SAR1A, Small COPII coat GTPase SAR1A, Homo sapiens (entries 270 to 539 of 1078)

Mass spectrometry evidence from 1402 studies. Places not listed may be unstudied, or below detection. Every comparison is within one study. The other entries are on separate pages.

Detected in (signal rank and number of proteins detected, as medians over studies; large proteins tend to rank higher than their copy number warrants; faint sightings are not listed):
JSQ-3 cells	#680 of 3300 (1 study)
dermal lymphatic endothelial cells	#810 of 4600 (1 study)
liver	#820 of 4700 (21 studies, middle half 560 to 1100)
SK-N-BE(2)-C cells	#820 of 4700 (1 study)
IGROV1 cells	#860 of 5200 (1 study)
hippocampal graft (Homo sapiens with Mus musculus)	#1000 of 7600 (1 study)
Huh7 cells	#1000 of 7000 (12 studies, middle half 710 to 1500)
iPS cells	#750 of 3800 (4 studies, 620 to 810)
MRC-5 cells (Homo sapiens with Simian adenovirus Y25 with Severe acute respiratory syndrome coronavirus 2)	#930 of 5900 (1 study)
valve interstitial cells	#1000 of 7600 (1 study)
Mast97 cells	#1100 of 8700 (1 study)
colon goblet cells	#1000 of 6800 (1 study)
distal colon	#480 of 1600 (1 study)
U-87 MG cells	#870 of 5200 (4 studies, 170 to 1500)
A2780 cells	#950 of 6100 (4 studies, 810 to 1400)
MRC-5 cells	#720 of 3500 (3 studies, 640 to 950)
A375 cells	#940 of 5900 (14 studies, middle half 810 to 1200)
MAST109 cells	#1100 of 8700 (1 study)
HEK293 Flp-In cells	#1100 of 8400 (1 study)
MOLT-16 cells	#710 of 3400 (1 study)
HAP1 cells	#1000 of 6700 (10 studies, middle half 840 to 1500)
HL-60 cells	#850 of 4800 (4 studies, 280 to 1100)
hTERT RPE-1 cells	#1000 of 7100 (3 studies, 280 to 2600)
terminal ileum	#480 of 1500 (1 study)
H1688 cells	#580 of 2200 (1 study)
colorectal tumor	#780 of 4000 (5 studies, 410 to 3300)
Caki-1 cells	#580 of 2200 (3 studies, 510 to 940)
leukemic stem/progenitor cells	#1100 of 7800 (1 study)
A549-hACE2 cells (Homo sapiens with Severe acute respiratory syndrome coronavirus 2)	#1000 of 6700 (1 study)
iPSC-derived microglia	#690 of 3100 (3 studies, 360 to 900)
seminal vesicle	#530 of 1800 (1 study)
A549 cells	#990 of 6300 (28 studies, middle half 690 to 1500)
pluripotent stem cell-derived neurons	#800 of 4100 (1 study)
ECRF24 cells	#720 of 3300 (1 study)
SiHa cells	#470 of 1400 (1 study)
MV4-11 cells	#1000 of 6300 (6 studies, 300 to 2400)
Mono-Mac-6 cells	#970 of 6000 (1 study)
CCRF-CEM cells	#760 of 3600 (1 study)
vertebra	#950 of 5700 (1 study)
A549-hACE2 cells	#1000 of 6700 (1 study)
Jurkat cells	#890 of 5000 (18 studies, middle half 590 to 1300)
A549 cells (Homo sapiens with Influenza A virus)	#1100 of 7100 (4 studies, 650 to 3200)
1321N1 cells	#1300 of 11000 (1 study)
skin mast cells	#680 of 2900 (1 study)
ALL-SIL cells	#730 of 3300 (1 study)
Ishikawa cells	#930 of 5400 (2 studies, 590 to 1300)
ME-1 cells	#970 of 5800 (1 study)
retina	#820 of 4100 (2 studies, 560 to 1100)
low-grade serous ovarian carcinoma cell lines	#950 of 5500 (1 study)
MKL-1 cells (Homo sapiens with Merkel cell polyomavirus)	#800 of 3900 (1 study)
NLF cells	#770 of 3600 (1 study)
brain microvascular endothelial cells	#900 of 4900 (5 studies, 850 to 1200)
low-density neutrophils	#730 of 3200 (1 study)
mesenchymal stem cells	#890 of 4800 (4 studies, 740 to 1400)
HSMM-C3 cells	#830 of 4100 (1 study)
A431 cells	#1000 of 6200 (4 studies, 670 to 1400)
peripheral blood mononuclear cells	#1000 of 6100 (4 studies, 410 to 1200)
HSC-6 cells	#740 of 3200 (1 study)
SaOS-2 cells	#1100 of 7000 (1 study)
HFFF2 cells	#1100 of 6700 (1 study)
gingival crevicular fluid (Homo sapiens with microbial community)	#650 of 2500 (1 study)
prostate cancer organoids	#1100 of 7100 (1 study)
DLD-1 cells	#850 of 4200 (8 studies, middle half 770 to 960)
CA1 region of hippocampus	#950 of 5300 (1 study)
CD8+ T cell clones	#700 of 2800 (1 study)
urinary bladder	#880 of 4600 (1 study)
frontal lobe	#710 of 3000 (1 study)
HCC827 cells	#880 of 4500 (2 studies, 510 to 1300)
RH36 cells	#860 of 4300 (1 study)
PNT1A cells	#960 of 5300 (1 study)
lung tumor	#910 of 4700 (5 studies, 710 to 3000)
aortic smooth muscle cells	#960 of 5300 (1 study)
glioma stem cells	#1200 of 8500 (2 studies, 1200 to 1300)
LOUCY cells	#800 of 3600 (1 study)
high-grade glioma	#780 of 3500 (2 studies, 730 to 840)
blood neutrophils	#830 of 3900 (8 studies, middle half 670 to 1100)
fibroblasts (Homo sapiens with human cytomegalovirus)	#1100 of 6600 (1 study)
kidney organoids	#830 of 3800 (2 studies, 790 to 880)
HBEC3-KT cells	#910 of 4600 (1 study)
cancer-associated fibroblasts	#1100 of 6700 (2 studies)
breast tumor	#860 of 4100 (7 studies, 760 to 1100)
medulloblastoma	#1200 of 7700 (2 studies, 880 to 1500)
SK-N-SH cells (Homo sapiens with West Nile virus)	#760 of 3200 (1 study)
thyroid gland	#850 of 4000 (3 studies, 650 to 1000)
C1R cells	#640 of 2200 (1 study)
MDA-MB-231 cells	#920 of 4600 (36 studies, middle half 590 to 1200)
muscle-tendon tissue	#740 of 3000 (1 study)
hCMEC/D3 cells	#1000 of 5500 (2 studies, 830 to 1200)
HaCaT cells	#950 of 4900 (6 studies, 480 to 3400)
WaGa cells (Homo sapiens with Merkel cell polyomavirus)	#880 of 4200 (1 study)
iPSC-derived macrophages	#920 of 4500 (4 studies, 260 to 1400)
glioblastoma primary cells	#770 of 3200 (1 study)
primary hepatocytes	#960 of 4900 (3 studies, 390 to 1000)
ARPE-19 cells	#1100 of 6600 (2 studies, 490 to 1700)
adipose tissue mast cells	#750 of 3000 (1 study)
thrombus	#660 of 2300 (1 study)
kidney tubules	#970 of 5000 (1 study)
SD-1 cells	#1000 of 5700 (1 study)
neuroepithelial stem cells	#790 of 3200 (1 study)
stem cell-derived cardiomyocyte aggregates	#870 of 4000 (1 study)
luminal progenitor cells	#1100 of 5800 (1 study)
cardiac organoids	#1000 of 5200 (2 studies, 960 to 1000)
IMR-32 cells	#780 of 3200 (1 study)
OE33 cells	#940 of 4600 (2 studies, 890 to 980)
HT-29 cells	#1200 of 7100 (6 studies, 500 to 2300)
placenta barrier model	#1200 of 7000 (1 study)
WM239A cells	#1200 of 7200 (1 study)
SK-OV-3 cells	#930 of 4400 (4 studies, 480 to 1400)
meibomian gland carcinoma cells	#860 of 3800 (1 study)
trophectoderm stem cells	#770 of 3000 (1 study)
THP-1 cells (Homo sapiens with Semliki Forest virus)	#990 of 4900 (1 study)
breast milk	#300 of 460 (1 study)
LPS141 cells	#1100 of 6600 (1 study)
SUM159PT cells	#1100 of 5600 (5 studies, 480 to 2900)
glomeruli	#870 of 3800 (2 studies, 860 to 890)
EA.hy926 cells	#1200 of 7900 (2 studies, 370 to 2100)
blastocyst	#1100 of 5800 (1 study)
stratum corneum	#840 of 3500 (1 study)
melanoma	#1200 of 7300 (3 studies, 940 to 2000)
MIA PaCa-2 cells	#1000 of 5100 (11 studies, middle half 840 to 1500)
CD4+ T cells	#1200 of 7700 (3 studies, 770 to 1700)
PLB-985 cells	#1100 of 5900 (1 study)
paraganglioma	#830 of 3500 (1 study)
GP2d cells	#1100 of 6200 (1 study)
acute myeloid leukemia cells	#940 of 4300 (1 study)
CD34+ hematopoietic stem/progenitor cells	#1200 of 7000 (1 study)
RS4;11 cells	#1100 of 5800 (1 study)
VL-17A cells	#1100 of 6100 (1 study)
myoblasts (Homo sapiens with Zika virus)	#830 of 3300 (1 study)
ascending colon	#690 of 2300 (1 study)
mature monocyte-derived dendritic cells (Homo sapiens with human herpesvirus 2)	#900 of 3800 (1 study)
A549 cells (Homo sapiens with Simian adenovirus Y25 with Severe acute respiratory syndrome coronavirus 2)	#1200 of 6400 (1 study)
Calu-3 cells (Homo sapiens with Severe acute respiratory syndrome coronavirus 2)	#1200 of 7400 (4 studies, 580 to 1400)
meningioma	#580 of 1600 (2 studies, 550 to 610)
SK-MEL-2 cells	#1200 of 6600 (1 study)
colorectal adenoma	#1000 of 5200 (2 studies, 860 to 1200)
coronary artery smooth muscle cells	#880 of 3600 (2 studies, 770 to 980)
HPAF-II cells	#900 of 3800 (2 studies, 740 to 1100)
SET-2 cells	#1100 of 5900 (1 study)
ML-2 cells	#1100 of 5800 (1 study)
SK-N-SH cells (Homo sapiens with Japanese encephalitis virus)	#830 of 3200 (1 study)
hepatocytes	#880 of 3500 (7 studies, 560 to 1200)
SK-N-SH cells	#850 of 3300 (1 study)
prostate	#1000 of 4700 (2 studies, 680 to 1300)
SK-HEP-1 cells	#890 of 3600 (1 study)
thyroid	#650 of 1900 (3 studies, 120 to 1300)
THP-1 macrophages	#1000 of 4800 (8 studies, middle half 700 to 1500)
neutrophils	#800 of 2900 (5 studies, 420 to 1200)
glioblastoma tumor	#830 of 3100 (1 study)
pericytes	#1200 of 6500 (1 study)
MCF10A cells	#1200 of 6000 (8 studies, middle half 1100 to 1500)
H460 cells	#1000 of 4800 (2 studies, 840 to 1200)
astrocytes (Homo sapiens with Severe acute respiratory syndrome coronavirus 2)	#1100 of 5600 (1 study)
ReN-derived astrocytes	#720 of 2300 (1 study)
HEK293T cells (Homo sapiens with Severe acute respiratory syndrome coronavirus 2)	#1100 of 5200 (1 study)
cardiac microtissue	#860 of 3300 (1 study)
LS174T cells	#1000 of 4700 (2 studies, 670 to 1400)
embryo	#520 of 1200 (1 study)
dental pulp stem cells	#1000 of 4400 (1 study)
bladder cancer cell lines	#1100 of 4900 (1 study)
PANC-1 and stellate cell co-culture	#680 of 2000 (1 study)
SCC61 cells	#870 of 3300 (1 study)
KURAMOCHI cells	#1100 of 5100 (1 study)
Caco-2 cells (Homo sapiens with Severe acute respiratory syndrome coronavirus 2)	#1100 of 5100 (4 studies, 1000 to 1600)
SK-N-BE(2) cells	#1200 of 6600 (2 studies, 890 to 1600)
BT-20 cells	#1200 of 6000 (2 studies, 380 to 2000)
TIG-3 cells	#1300 of 6700 (1 study)
KCNR cells	#1400 of 8700 (1 study)
mitral valve	#840 of 3000 (1 study)
Merkel cell carcinoma xenograft tumor (Homo sapiens with Mus musculus)	#1600 of 11000 (1 study)
naive T cells	#1100 of 5400 (1 study)
liver sinusoidal endothelial cells	#1300 of 6800 (1 study)
intracellular in epithelial cells (Pseudomonas aeruginosa with Homo sapiens)	#1000 of 4200 (1 study)
astrocytes (Homo sapiens with Human immunodeficiency virus 1 with Severe acute respiratory syndrome coronavirus 2)	#1200 of 5600 (1 study)
urothelial tumoroids	#970 of 3800 (1 study)
ovarian carcinoma	#1000 of 4400 (1 study)
EOL-1 cells	#1200 of 5900 (1 study)
Caco-2 cells	#1100 of 4500 (7 studies, 150 to 1700)
left atrium	#1100 of 5300 (1 study)
peripheral blood leukemia cells	#1200 of 5600 (3 studies, 1100 to 1200)
skin	#920 of 3400 (10 studies, middle half 710 to 1000)
hepatocyte spheroids	#890 of 3200 (3 studies, 720 to 1200)
Hs 766T cells	#770 of 2400 (2 studies, 690 to 860)
OCI-AML3 cells	#1000 of 4300 (3 studies, 680 to 1200)
NT2-D1 cells	#1100 of 4800 (1 study)
293T cells (Homo sapiens with Severe acute respiratory syndrome coronavirus 2)	#1400 of 7600 (1 study)
iPSC-derived retinal pigment epithelium	#1400 of 7600 (1 study)
pancreatic tumor	#1100 of 5100 (4 studies, 600 to 3000)
Caki-2 cells	#910 of 3300 (1 study)
Expi293F cells	#930 of 3400 (1 study)
low-grade serous ovarian cancer cells	#930 of 3400 (1 study)
femoral artery	#960 of 3600 (1 study)
memory T cells	#1200 of 5500 (1 study)
epithelial cells	#850 of 2900 (1 study)
iPSC-derived skeletal muscle cells	#540 of 1200 (1 study)
HEL92.1.7 cells	#1200 of 5800 (1 study)
C-28/I2 cells	#990 of 3800 (1 study)
pancreatic stroma	#1200 of 5300 (1 study)
A549 cells (Homo sapiens with Human adenovirus C serotype 5)	#1200 of 5600 (1 study)
HLE-B3 cells	#1100 of 4600 (1 study)
UT-7 cells	#1200 of 5900 (1 study)
U251 cells	#1200 of 5400 (3 studies, 900 to 1300)
conventional CD4+ T cells	#890 of 3000 (1 study)
pluripotent stem cells	#1200 of 5600 (1 study)
pancreatic neuroendocrine neoplasm	#1400 of 7000 (1 study)
monocyte-derived mature dendritic cells (Homo sapiens with Human alphaherpesvirus 2)	#1000 of 3900 (1 study)
placenta	#740 of 2000 (2 studies, 480 to 990)
SW480 and SW620 cells	#1000 of 3700 (1 study)
uterosacral ligament	#490 of 870 (1 study)
QH cells	#980 of 3500 (1 study)
left ventricle myocardium	#870 of 2700 (2 studies, 580 to 1200)
bone marrow plasma cells	#1200 of 4900 (2 studies, 620 to 1700)
CD34+ bone marrow cells	#1100 of 4100 (1 study)
pancreas	#1100 of 4500 (5 studies, 700 to 2200)
iPSC-derived astrocytes	#1400 of 6800 (4 studies, 740 to 2900)
MUTZ-3 cells	#1100 of 4200 (1 study)
medulloblastoma tumor	#1500 of 8300 (1 study)
chronic lymphocytic leukemia cells	#1000 of 3600 (2 studies, 660 to 1400)
cortical organoids	#1200 of 4800 (5 studies, 570 to 1500)
HPAC cells	#1100 of 4100 (2 studies, 770 to 1400)
AML cells	#1300 of 5800 (4 studies, 610 to 1800)
kidney tubular epithelial cells	#1600 of 9200 (1 study)
colon	#1100 of 4300 (6 studies, 920 to 1500)
KG-1 cells	#1300 of 6000 (1 study)
2102Ep cells	#950 of 3200 (1 study)
pancreatic tumor epithelium	#950 of 3200 (1 study)
AMO-1 cells	#1200 of 5300 (1 study)
NB4 cells	#1200 of 4900 (2 studies)
esophageal epithelium	#850 of 2500 (1 study)
Flp-In 293 cells	#1500 of 7700 (1 study)
middle temporal gyrus	#970 of 3200 (1 study)
stem cell-derived cerebral organoids	#1300 of 5600 (1 study)
occipital artery	#1100 of 4200 (1 study)
intrahepatic cholangiocarcinoma cell lines	#880 of 2700 (1 study)
lung	#970 of 3200 (8 studies, middle half 760 to 1100)
HCT116 cells	#1200 of 5100 (30 studies, middle half 960 to 1700)
pericytes (Homo sapiens with Human immunodeficiency virus 1 with Severe acute respiratory syndrome coronavirus 2)	#1400 of 6500 (1 study)
KMS-34 cells	#1200 of 4700 (1 study)
bronchoalveolar lavage fluid	#1200 of 4600 (1 study)
22Rv1 cells	#1200 of 5100 (9 studies, middle half 910 to 1500)
mature monocyte-derived dendritic cells (Homo sapiens with human herpesvirus 1)	#1100 of 3800 (1 study)
DKFZ-BT40 cells	#1300 of 5600 (1 study)
neuroblastoma cells	#1100 of 3800 (1 study)
double-positive cells	#1300 of 5800 (1 study)
THP-1 cells	#1200 of 5100 (15 studies, middle half 890 to 1700)
dentate gyrus	#1200 of 4900 (1 study)
chorionic villi	#680 of 1500 (1 study)
mobilized peripheral blood CD34+ cells	#1600 of 8300 (1 study)
neural stem cell spheroids	#900 of 2600 (1 study)
HK-2 cells	#1200 of 4600 (2 studies, 1100 to 1300)
KM12 cells	#1300 of 5500 (2 studies, 1200 to 1400)
mammary xenograft tumor (Homo sapiens with Mus musculus)	#1600 of 8100 (1 study)
sensorimotor cortex	#1000 of 3200 (1 study)
carotid atherosclerotic plaque	#970 of 3000 (2 studies, 780 to 1200)
SK-N-BE(2) cells (Homo sapiens with Human alphaherpesvirus 3)	#1300 of 5600 (1 study)
mammary gland	#550 of 950 (1 study)
T cells	#1100 of 3700 (7 studies, 370 to 1600)
B cells	#880 of 2400 (2 studies, 600 to 1100)
pancreatic islets	#1200 of 4700 (3 studies, 480 to 2100)
pelvis	#1300 of 5400 (1 study)
HepAD38 cells	#1200 of 4400 (1 study)
UM-UC-3 cells	#1200 of 4100 (2 studies, 840 to 1500)
ABC-1 cells	#1000 of 3300 (1 study)
hepatic stellate cells	#1400 of 6400 (1 study)
SUIT-2 cells	#860 of 2300 (2 studies, 710 to 1000)
leukocytes	#540 of 880 (1 study)
P12-ICHIKAWA cells	#1000 of 3300 (1 study)
HepaRG cells	#860 of 2300 (2 studies, 360 to 1400)
induced neurons	#1400 of 6400 (5 studies, 610 to 1800)
HGEK-16 gingival keratinocytes (Homo sapiens with Aggregatibacter actinomycetemcomitans)	#1000 of 3300 (1 study)